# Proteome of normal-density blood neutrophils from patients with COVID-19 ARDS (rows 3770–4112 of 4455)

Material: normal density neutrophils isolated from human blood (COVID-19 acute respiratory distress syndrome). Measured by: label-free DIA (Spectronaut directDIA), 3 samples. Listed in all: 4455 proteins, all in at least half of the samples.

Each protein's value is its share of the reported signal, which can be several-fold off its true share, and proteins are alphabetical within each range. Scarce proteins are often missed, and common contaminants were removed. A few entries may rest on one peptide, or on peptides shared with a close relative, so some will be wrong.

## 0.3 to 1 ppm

| gene | accession | name |
| --- | --- | --- |
| A2M | P01023 | Alpha-2-macroglobulin |
| AAMDC | Q9H7C9 | Mth938 domain-containing protein |
| ABAT | P80404 | 4-aminobutyrate aminotransferase, mitochondrial |
| ABCC1 | P33527 | Multidrug resistance-associated protein 1 |
| ABCF3 | Q9NUQ8 | ATP-binding cassette sub-family F member 3 |
| ACOT11 | Q8WXI4 | Acyl-coenzyme A thioesterase 11 |
| ACTR3B | Q9P1U1 | Actin-related protein 3B |
| ADO | Q96SZ5 | 2-aminoethanethiol dioxygenase |
| AFTPH | Q6ULP2 | Aftiphilin |
| ALDH18A1 | P54886 | Delta-1-pyrroline-5-carboxylate synthase |
| ALG3 | Q92685 | Dol-P-Man:Man(5)GlcNAc(2)-PP-Dol alpha-1,3-mannosyltransferase |
| ALG6 | Q9Y672 | Dolichyl pyrophosphate Man9GlcNAc2 alpha-1,3-glucosyltransferase |
| ALPP/ALPG | P05187 | Alkaline phosphatase, placental type |
| AMACR | Q9UHK6 | Alpha-methylacyl-CoA racemase |
| ANKRD13D | Q6ZTN6 | Ankyrin repeat domain-containing protein 13D |
| ANKRD28 | O15084 | Serine/threonine-protein phosphatase 6 regulatory ankyrin repeat subunit A |
| ANKS1A | Q92625 | Ankyrin repeat and SAM domain-containing protein 1A |
| APLP2 | Q06481 | Amyloid beta precursor like protein 2 |
| APOBEC3C | Q9NRW3 | DNA dC->dU-editing enzyme APOBEC-3C |
| APOBEC3F | Q8IUX4 | DNA dC->dU-editing enzyme APOBEC-3F |
| APOH | P02749 | Beta-2-glycoprotein 1 |
| ARID2 | Q68CP9 | AT-rich interactive domain-containing protein 2 |
| ARIH1 | Q9Y4X5 | E3 ubiquitin-protein ligase ARIH1 |
| ARL15 | Q9NXU5 | ADP-ribosylation factor-like protein 15 |
| ARL6IP1 | Q15041 | ADP-ribosylation factor-like protein 6-interacting protein 1 |
| ARMH3 | Q5T2E6 | Armadillo-like helical domain-containing protein 3 |
| ASNS | P08243 | Asparagine synthetase [glutamine-hydrolyzing] |
| ATAD2B | Q9ULI0 | ATPase family AAA domain-containing protein 2B |
| ATG9A | Q7Z3C6 | Autophagy-related protein 9A |
| ATP4A | P20648 | Potassium-transporting ATPase alpha chain 1 |
| ATP5PF | P18859 | ATP synthase peripheral stalk subunit F6, mitochondrial |
| BCL10 | O95999 | B-cell lymphoma/leukemia 10 |
| BCS1L | Q9Y276 | Mitochondrial chaperone BCS1 |
| BET1 | O15155 | BET1 homolog |
| BIRC3/BIRC2 | Q13489 | Baculoviral IAP repeat-containing protein 3 |
| BOD1L1 | Q8NFC6 | Biorientation of chromosomes in cell division protein 1-like 1 |
| C17orf75 | Q9HAS0 | Protein Njmu-R1 |
| C2orf76 | Q3KRA6 | UPF0538 protein C2orf76 |
| C4A | P0C0L4 | Complement C4-A |
| CAMK1 | Q14012 | Calcium/calmodulin-dependent protein kinase type 1 |
| CAMK1D | Q8IU85 | Calcium/calmodulin-dependent protein kinase type 1D |
| CASP6 | P55212 | Caspase-6 |
| CASP9 | P55211 | Caspase-9 |
| CC2D1A | Q6P1N0 | Coiled-coil and C2 domain-containing protein 1A |
| CD74 | P04233 | HLA class II histocompatibility antigen gamma chain |
| CDK12 | Q9NYV4 | Cyclin-dependent kinase 12 |
| CDK19 | Q9BWU1 | Cyclin-dependent kinase 19 |
| CETN2 | P41208 | Centrin-2 |
| CFDP1 | Q9UEE9 | Craniofacial development protein 1 |
| CHMP7 | Q8WUX9 | Charged multivesicular body protein 7 |
| CLEC16A | Q2KHT3 | Protein CLEC16A |
| CLP1 | Q92989 | Polyribonucleotide 5'-hydroxyl-kinase Clp1 |
| CLPP | Q16740 | ATP-dependent Clp protease proteolytic subunit, mitochondrial |
| CLU | P10909 | Clusterin |
| CNOT10 | Q9H9A5 | CCR4-NOT transcription complex subunit 10 |
| CNOT3 | O75175 | CCR4-NOT transcription complex subunit 3 |
| CNOT7 | Q9UIV1 | CCR4-NOT transcription complex subunit 7 |
| COG3 | Q96JB2 | Conserved oligomeric Golgi complex subunit 3 |
| COG8 | Q96MW5 | Conserved oligomeric Golgi complex subunit 8 |
| COMMD8 | Q9NX08 | COMM domain-containing protein 8 |
| COQ8A | Q8NI60 | Atypical kinase COQ8A, mitochondrial |
| COQ9 | O75208 | Ubiquinone biosynthesis protein COQ9, mitochondrial |
| CTDNEP1 | O95476 | CTD nuclear envelope phosphatase 1 |
| CUL4A | Q13619 | Cullin-4A |
| CXCL12 | P48061 | Stromal cell-derived factor 1 |
| CXCR4 | P61073 | C-X-C chemokine receptor type 4 |
| CYTIP | O60759 | Cytohesin-interacting protein |
| DCAF11 | Q8TEB1 | DDB1- and CUL4-associated factor 11 |
| DDB2 | Q92466 | DNA damage-binding protein 2 |
| DERL2 | Q9GZP9 | Derlin-2 |
| DHODH | Q02127 | Dihydroorotate dehydrogenase (quinone), mitochondrial |
| DHRSX | Q8N5I4 | Polyprenol dehydrogenase |
| DNAJC17 | Q9NVM6 | DnaJ homolog subfamily C member 17 |
| DOLPP1 | Q86YN1 | Dolichyldiphosphatase 1 |
| E2F3 | O00716 | Transcription factor E2F3 |
| EIF2B5 | Q13144 | Translation initiation factor eIF2B subunit epsilon |
| EMC10 | Q5UCC4 | ER membrane protein complex subunit 10 |
| ENOSF1 | Q7L5Y1 | Mitochondrial enolase superfamily member 1 |
| EPDR1 | Q9UM22 | Mammalian ependymin-related protein 1 |
| EPG5 | Q9HCE0 | Ectopic P granules protein 5 homolog |
| ERGIC3 | Q9Y282 | Endoplasmic reticulum-Golgi intermediate compartment protein 3 |
| EVL | Q9UI08 | Ena/VASP-like protein |
| EXOSC1 | Q9Y3B2 | Exosome complex component CSL4 |
| EXOSC2 | Q13868 | Exosome complex component RRP4 |
| F5 | P12259 | Coagulation factor V |
| F8A1 | P23610 | 40-kDa huntingtin-associated protein |
| FAM120B | Q96EK7 | Constitutive coactivator of peroxisome proliferator-activated receptor gamma |
| FAM50A | Q14320 | Protein FAM50A |
| FAM98A | Q8NCA5 | Protein FAM98A |
| FBXO38 | Q6PIJ6 | F-box only protein 38 |
| FBXO45 | P0C2W1 | F-box/SPRY domain-containing protein 1 |
| FCHSD1 | Q86WN1 | F-BAR and double SH3 domains protein 1 |
| FGGY | Q96C11 | FGGY carbohydrate kinase domain-containing protein |
| FHIP1B | Q8N612 | FHF complex subunit HOOK-interacting protein 1B |
| FHOD1 | Q9Y613 | FH1/FH2 domain-containing protein 1 |
| FTO | Q9C0B1 | Alpha-ketoglutarate-dependent dioxygenase FTO |
| FYTTD1 | Q96QD9 | UAP56-interacting factor |
| GAPT | Q8N292 | Protein GAPT |
| GBP4 | Q96PP9 | Guanylate-binding protein 4 |
| GIGYF2 | Q6Y7W6 | GRB10-interacting GYF protein 2 |
| GMEB1 | Q9Y692 | Glucocorticoid modulatory element-binding protein 1 |
| GOLGA3 | Q08378 | Golgin subfamily A member 3 |
| GPX7 | Q96SL4 | Glutathione peroxidase 7 |
| GRAMD4 | Q6IC98 | GRAM domain-containing protein 4 |
| GSTM3 | P21266 | Glutathione S-transferase Mu 3 |
| GTF2B | Q00403 | Transcription initiation factor IIB |
| H2BC11 | P06899 | Histone H2B type 1-J |
| HAAO | P46952 | 3-hydroxyanthranilate 3,4-dioxygenase |
| HCAR3 | P49019 | Hydroxycarboxylic acid receptor 3 |
| HDAC3 | O15379 | Histone deacetylase 3 |
| HDDC3 | Q8N4P3 | Guanosine-3',5'-bis(diphosphate) 3'-pyrophosphohydrolase MESH1 |
| HGF | P14210 | Hepatocyte growth factor |
| HIRA | P54198 | Protein HIRA |
| HMBS | P08397 | Porphobilinogen deaminase |
| HPF1 | Q9NWY4 | Histone PARylation factor 1 |
| HSF1 | Q00613 | Heat shock factor protein 1 |
| HSP90AA2P | Q14568 | Heat shock protein HSP 90-alpha A2 |
| HSPA14 | Q0VDF9 | Heat shock 70 kDa protein 14 |
| HYAL3 | O43820 | Hyaluronidase-3 |
| IDNK | Q5T6J7 | Probable gluconokinase |
| IDS | P22304 | Iduronate 2-sulfatase |
| IFIH1 | Q9BYX4 | Interferon-induced helicase C domain-containing protein 1 |
| IGKV1-39/IGKV1D-39 | P01597 | Immunoglobulin kappa variable 1-39 |
| IGKV2-28/IGKV2D-29/IGKV2D-30/… | A0A075B6P5 | Immunoglobulin kappa variable 2-28 |
| IGLL1 | P15814 | Immunoglobulin lambda-like polypeptide 1 |
| IGLV1-47 | P01700 | Immunoglobulin lambda variable 1-47 |
| IMPACT | Q9P2X3 | Protein IMPACT |
| INPP5K | Q9BT40 | Inositol polyphosphate 5-phosphatase K |
| INTS12 | Q96CB8 | Integrator complex subunit 12 |
| INTS14 | Q96SY0 | Integrator complex subunit 14 |
| INTS7 | Q9NVH2 | Integrator complex subunit 7 |
| INTS9 | Q9NV88 | Integrator complex subunit 9 |
| IRGQ | Q8WZA9 | Immunity-related GTPase family Q protein |
| ISY1 | Q9ULR0 | Pre-mRNA-splicing factor ISY1 homolog |
| ITIH2 | P19823 | Inter-alpha-trypsin inhibitor heavy chain H2 |
| ITPA | Q9BY32 | Inosine triphosphate pyrophosphatase |
| ITPR1 | Q14643 | Inositol 1,4,5-trisphosphate-gated calcium channel ITPR1 |
| JAK2 | O60674 | Tyrosine-protein kinase JAK2 |
| KAT8 | Q9H7Z6 | Histone acetyltransferase KAT8 |
| KDELR1 | P24390 | ER lumen protein-retaining receptor 1 |
| KDELR2 | P33947 | ER lumen protein-retaining receptor 2 |
| KDSR | Q06136 | 3-ketodihydrosphingosine reductase |
| KIF21B | O75037 | Kinesin-like protein KIF21B |
| KNG1 | P01042 | Kininogen-1 |
| KYAT1 | Q16773 | Kynurenine--oxoglutarate transaminase 1 |
| LAPTM5 | Q13571 | Lysosomal-associated transmembrane protein 5 |
| LDAH | Q9H6V9 | Lipid droplet-associated hydrolase |
| LGALSL | Q3ZCW2 | Galectin-related protein |
| LMBR1L/LMBR1 | Q6UX01 | Protein LMBR1L |
| LPIN2 | Q92539 | Phosphatidate phosphatase LPIN2 |
| LRCH1 | Q9Y2L9 | Leucine-rich repeat and calponin homology domain-containing protein 1 |
| LRP10 | Q7Z4F1 | Low-density lipoprotein receptor-related protein 10 |
| LRWD1 | Q9UFC0 | Leucine-rich repeat and WD repeat-containing protein 1 |
| LSM5 | Q9Y4Y9 | U6 snRNA-associated Sm-like protein LSm5 |
| MAGI1 | Q96QZ7 | Membrane-associated guanylate kinase, WW and PDZ domain-containing protein 1 |
| MAN1A1 | P33908 | Mannosyl-oligosaccharide 1,2-alpha-mannosidase IA |
| MAN2A2 | P49641 | Alpha-mannosidase 2x |
| MAP3K5 | Q99683 | Mitogen-activated protein kinase kinase kinase 5 |
| MAP3K7 | O43318 | Mitogen-activated protein kinase kinase kinase 7 |
| MAPK13 | O15264 | Mitogen-activated protein kinase 13 |
| MAU2 | Q9Y6X3 | MAU2 chromatid cohesion factor homolog |
| MAZ | P56270 | Myc-associated zinc finger protein |
| MCCC2 | Q9HCC0 | Methylcrotonoyl-CoA carboxylase beta chain, mitochondrial |
| MEAK7 | Q6P9B6 | MTOR-associated protein MEAK7 |
| MED15 | Q96RN5 | Mediator of RNA polymerase II transcription subunit 15 |
| METAP2 | P50579 | Methionine aminopeptidase 2 |
| METTL21A | Q8WXB1 | Protein N-lysine methyltransferase METTL21A |
| METTL3 | Q86U44 | N(6)-adenosine-methyltransferase catalytic subunit METTL3 |
| MMGT1 | Q8N4V1 | ER membrane protein complex subunit 5 |
| MMUT | P22033 | Methylmalonyl-CoA mutase, mitochondrial |
| MPPE1 | Q53F39 | Metallophosphoesterase 1 |
| MPV17 | P39210 | Mitochondrial inner membrane protein Mpv17 |
| MRPS34 | P82930 | Small ribosomal subunit protein mS34 |
| MSH3 | P20585 | DNA mismatch repair protein Msh3 |
| MSRB2 | Q9Y3D2 | Methionine-R-sulfoxide reductase B2, mitochondrial |
| MT-CO1 | P00395 | Cytochrome c oxidase subunit 1 |
| MT-CO3 | P00414 | Cytochrome c oxidase subunit 3 |
| MT-ND2 | P03891 | NADH-ubiquinone oxidoreductase chain 2 |
| MT-ND5 | P03915 | NADH-ubiquinone oxidoreductase chain 5 |
| MYL12B | O14950 | Myosin regulatory light chain 12B |
| MYL4 | P12829 | Myosin light chain 4 |
| NABP1 | Q96AH0 | SOSS complex subunit B2 |
| NCAPH | Q15003 | Condensin complex subunit 2 |
| NDC1 | Q9BTX1 | Nucleoporin NDC1 |
| NDE1 | Q9NXR1 | Nuclear distribution protein nudE homolog 1 |
| NDUFB1 | O75438 | NADH dehydrogenase [ubiquinone] 1 beta subcomplex subunit 1 |
| NDUFB6 | O95139 | NADH dehydrogenase [ubiquinone] 1 beta subcomplex subunit 6 |
| NDUFB7 | P17568 | NADH dehydrogenase [ubiquinone] 1 beta subcomplex subunit 7 |
| NEDD1 | Q8NHV4 | Protein NEDD1 |
| NFKBIA | P25963 | NF-kappa-B inhibitor alpha |
| NFKBIB | Q15653 | NF-kappa-B inhibitor beta |
| NPL | Q9BXD5 | N-acetylneuraminate lyase |
| NR3C1 | P04150 | Glucocorticoid receptor |
| NSUN5 | Q96P11 | 28S rRNA (cytosine-C(5))-methyltransferase |
| NUDCD1 | Q96RS6 | NudC domain-containing protein 1 |
| ODF2 | Q5BJF6 | Outer dense fiber protein 2 |
| OXER1 | Q8TDS5 | Oxoeicosanoid receptor 1 |
| PAAF1 | Q9BRP4 | Proteasomal ATPase-associated factor 1 |
| PARVB | Q9HBI1 | Beta-parvin |
| PAXBP1 | Q9Y5B6 | PAX3- and PAX7-binding protein 1 |
| PCID2 | Q5JVF3 | PCI domain-containing protein 2 |
| PDE12 | Q6L8Q7 | 2',5'-phosphodiesterase 12 |
| PEA15 | Q15121 | Astrocytic phosphoprotein PEA-15 |
| PHIP | Q8WWQ0 | PH-interacting protein |
| PHYKPL | Q8IUZ5 | 5-phosphohydroxy-L-lysine phospho-lyase |
| PIK3R5 | Q8WYR1 | Phosphoinositide 3-kinase regulatory subunit 5 |
| PLCB3 | Q01970 | 1-phosphatidylinositol 4,5-bisphosphate phosphodiesterase beta-3 |
| PPP1R11 | O60927 | E3 ubiquitin-protein ligase PPP1R11 |
| PPP2R5E | Q16537 | Serine/threonine-protein phosphatase 2A 56 kDa regulatory subunit epsilon isoform |
| PROK2 | Q9HC23 | Prokineticin-2 |
| PRRC2A | P48634 | Protein PRRC2A |
| PRUNE1 | Q86TP1 | Exopolyphosphatase PRUNE1 |
| PTGES | O14684 | Prostaglandin E synthase |
| PTPN18 | Q99952 | Tyrosine-protein phosphatase non-receptor type 18 |
| PTRHD1 | Q6GMV3 | Putative peptidyl-tRNA hydrolase PTRHD1 |
| PUDP | Q08623 | Pseudouridine-5'-phosphatase |
| RAB27B | O00194 | Ras-related protein Rab-27B |
| RAB2B | Q8WUD1 | Ras-related protein Rab-2B |
| RAB3IP | Q96QF0 | Rab-3A-interacting protein |
| RABGEF1 | Q9UJ41 | Rab5 GDP/GTP exchange factor |
| RBBP9 | O75884 | Serine hydrolase RBBP9 |
| RBM27 | Q9P2N5 | RNA-binding protein 27 |
| RBM38 | Q9H0Z9 | RNA-binding protein 38 |
| RCOR1 | Q9UKL0 | REST corepressor 1 |
| RDH14 | Q9HBH5 | Retinol dehydrogenase 14 |
| RELCH | Q9P260 | RAB11-binding protein RELCH |
| RFC3 | P40938 | Replication factor C subunit 3 |
| RFX1 | P22670 | MHC class II regulatory factor RFX1 |
| RGL2 | O15211 | Ral guanine nucleotide dissociation stimulator-like 2 |
| RGS2 | P41220 | Regulator of G-protein signaling 2 |
| RHOB | P62745 | Rho-related GTP-binding protein RhoB |
| RNF123 | Q5XPI4 | E3 ubiquitin-protein ligase RNF123 |
| RNF126 | Q9BV68 | E3 ubiquitin-protein ligase RNF126 |
| RNF146 | Q9NTX7 | E3 ubiquitin-protein ligase RNF146 |
| RNF170 | Q96K19 | E3 ubiquitin-protein ligase RNF170 |
| ROMO1 | P60602 | Reactive oxygen species modulator 1 |
| RPAP3 | Q9H6T3 | RNA polymerase II-associated protein 3 |
| RTF2 | Q9BY42 | Replication termination factor 2 |
| S100A14 | Q9HCY8 | Protein S100-A14 |
| SAP130 | Q9H0E3 | Histone deacetylase complex subunit SAP130 |
| SAP30L | Q9HAJ7 | Histone deacetylase complex subunit SAP30L |
| SCAF11 | Q99590 | Protein SCAF11 |
| SCGB1D2 | O95969 | Secretoglobin family 1D member 2 |
| SDHC | Q99643 | Succinate dehydrogenase cytochrome b560 subunit, mitochondrial |
| SECTM1 | Q8WVN6 | Secreted and transmembrane protein 1 |
| SEPHS2 | Q99611 | Selenide, water dikinase 2 |
| SERHL2 | Q9H4I8 | Serine hydrolase-like protein 2 |
| SERPINA12 | Q8IW75 | Serpin A12 |
| SERPINC1 | P01008 | Antithrombin-III |
| SETD3 | Q86TU7 | Actin-histidine N-methyltransferase |
| SFXN2 | Q96NB2 | Sideroflexin-2 |
| SHPK | Q9UHJ6 | Sedoheptulokinase |
| SIGLEC10 | Q96LC7 | Sialic acid-binding Ig-like lectin 10 |
| SIRPB2 | Q5JXA9 | Signal-regulatory protein beta-2 |
| SLA | Q13239 | Src-like-adapter |
| SLAIN2 | Q9P270 | SLAIN motif-containing protein 2 |
| SLC25A35 | Q3KQZ1 | Solute carrier family 25 member 35 |
| SLC33A1 | O00400 | Acetyl-coenzyme A transporter 1 |
| SLC35F6 | Q8N357 | Solute carrier family 35 member F6 |
| SLC38A10 | Q9HBR0 | Solute carrier family 38 member 10 |
| SLC39A7 | Q92504 | Zinc transporter SLC39A7 |
| SLC66A3 | Q8N755 | Solute carrier family 66 member 3 |
| SLIRP | Q9GZT3 | SRA stem-loop-interacting RNA-binding protein, mitochondrial |
| SMARCA4 | P51532 | SWI/SNF-related matrix-associated actin-dependent regulator of chromatin subfamily A member 4 |
| SMIM11 | P58511 | Small integral membrane protein 11 |
| SNRNP27 | Q8WVK2 | U4/U6.U5 small nuclear ribonucleoprotein 27 kDa protein |
| SNX14 | Q9Y5W7 | Sorting nexin-14 |
| SNX4 | O95219 | Sorting nexin-4 |
| SORT1 | Q99523 | Sortilin |
| SP2 | Q02086 | Transcription factor Sp2 |
| SPAG1 | Q07617 | Sperm-associated antigen 1 |
| SPG11 | Q96JI7 | Spatacsin |
| SPRYD7 | Q5W111 | SPRY domain-containing protein 7 |
| SRSF5 | Q13243 | Serine/arginine-rich splicing factor 5 |
| SSH1 | Q8WYL5 | Protein phosphatase Slingshot homolog 1 |
| STARD3 | Q14849 | StAR-related lipid transfer protein 3 |
| STAU1 | O95793 | Double-stranded RNA-binding protein Staufen homolog 1 |
| STK3 | Q13188 | Serine/threonine-protein kinase 3 |
| STX6 | O43752 | Syntaxin-6 |
| SUCNR1 | Q9BXA5 | Succinate receptor 1 |
| SUMO3 | P55854 | Small ubiquitin-related modifier 3 |
| SYNRG | Q9UMZ2 | Synergin gamma |
| SYTL5 | Q8TDW5 | Synaptotagmin-like protein 5 |
| SZRD1 | Q7Z422 | SUZ RNA-binding domain-containing |
| TACC1 | O75410 | Transforming acidic coiled-coil-containing protein 1 |
| TAF9/TAF9B | Q16594 | Transcription initiation factor TFIID subunit 9 |
| TBCK | Q8TEA7 | TBC domain-containing protein kinase-like protein |
| TCP11L1 | Q9NUJ3 | T-complex protein 11-like protein 1 |
| TGFBR1 | P36897 | TGF-beta receptor type-1 |
| TGOLN2 | O43493 | Trans-Golgi network integral membrane protein 2 |
| TIMM50 | Q3ZCQ8 | Mitochondrial import inner membrane translocase subunit TIM50 |
| TMED1 | Q13445 | Transmembrane emp24 domain-containing protein 1 |
| TMED3 | Q9Y3Q3 | Transmembrane emp24 domain-containing protein 3 |
| TMEM106B | Q9NUM4 | Transmembrane protein 106B |
| TMEM164 | Q5U3C3 | Transmembrane protein 164 |
| TMEM209 | Q96SK2 | Transmembrane protein 209 |
| TMEM254 | Q8TBM7 | Transmembrane protein 254 |
| TMEM38A | Q9H6F2 | Trimeric intracellular cation channel type A |
| TMEM38B | Q9NVV0 | Trimeric intracellular cation channel type B |
| TMLHE | Q9NVH6 | Trimethyllysine dioxygenase, mitochondrial |
| TMUB1 | Q9BVT8 | Transmembrane and ubiquitin-like domain-containing protein 1 |
| TMUB2 | Q71RG4 | Transmembrane and ubiquitin-like domain-containing protein 2 |
| TMX2 | Q9Y320 | Thioredoxin-related transmembrane protein 2 |
| TOM1L2 | Q6ZVM7 | TOM1-like protein 2 |
| TPD52 | P55327 | Tumor protein D52 |
| TRAF2 | Q12933 | TNF receptor-associated factor 2 |
| TSFM | P43897 | Elongation factor Ts, mitochondrial |
| TWF1 | Q12792 | Twinfilin-1 |
| TYK2 | P29597 | Non-receptor tyrosine-protein kinase TYK2 |
| UBE2A | P49459 | Ubiquitin-conjugating enzyme E2 A |
| UBE2B | P63146 | Ubiquitin-conjugating enzyme E2 B |
| UBE2D3 | P61077 | Ubiquitin-conjugating enzyme E2 D3 |
| UBE2G2 | P60604 | Ubiquitin-conjugating enzyme E2 G2 |
| UBR7 | Q8N806 | Putative E3 ubiquitin-protein ligase UBR7 |
| UBXN2B | Q14CS0 | UBX domain-containing protein 2B |
| UIMC1 | Q96RL1 | BRCA1-A complex subunit RAP80 |
| USF2 | Q15853 | Upstream stimulatory factor 2 |
| USP25 | Q9UHP3 | Ubiquitin carboxyl-terminal hydrolase 25 |
| VEZF1 | Q14119 | Vascular endothelial zinc finger 1 |
| VIRMA | Q69YN4 | Protein virilizer homolog |
| VPS37A | Q8NEZ2 | Vacuolar protein sorting-associated protein 37A |
| WAPL | Q7Z5K2 | Wings apart-like protein homolog |
| WDR13 | Q9H1Z4 | WD repeat-containing protein 13 |
| WDR47 | O94967 | WD repeat-containing protein 47 |
| WIPI2 | Q9Y4P8 | WD repeat domain phosphoinositide-interacting protein 2 |
| ZBTB8OS | Q8IWT0 | Protein archease |
| ZC3H18 | Q86VM9 | Zinc finger CCCH domain-containing protein 18 |
| ZC3HC1 | Q86WB0 | Zinc finger C3HC-type protein 1 |
| ZDHHC3 | Q9NYG2 | Palmitoyltransferase ZDHHC3 |
| ZFAND2B | Q8WV99 | AN1-type zinc finger protein 2B |
| ZFYVE1 | Q9HBF4 | Zinc finger FYVE domain-containing protein 1 |

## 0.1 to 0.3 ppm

| gene name | accession | name |
| --- | --- | --- |
| AAGAB | Q6PD74 | Alpha- and gamma-adaptin-binding protein p34 |
| AKTIP | Q9H8T0 | AKT-interacting protein |
| ASCC2 | Q9H1I8 | Activating signal cointegrator 1 complex subunit 2 |
| DCUN1D5 | Q9BTE7 | DCN1-like protein 5 |
| IPO11 | Q9UI26 | Importin-11 |
| KBTBD7 | Q8WVZ9 | Kelch repeat and BTB domain-containing protein 7 |
| KDM1B | Q8NB78 | Lysine-specific histone demethylase 2 |
| LPL | P06858 | Lipoprotein lipase |
| NDOR1 | Q9UHB4 | NADPH-dependent diflavin oxidoreductase 1 |
| RBM5 | P52756 | RNA-binding protein 5 |
| SAP30 | O75446 | Histone deacetylase complex subunit SAP30 |
| TAX1BP1 | Q86VP1 | Tax1-binding protein 1 |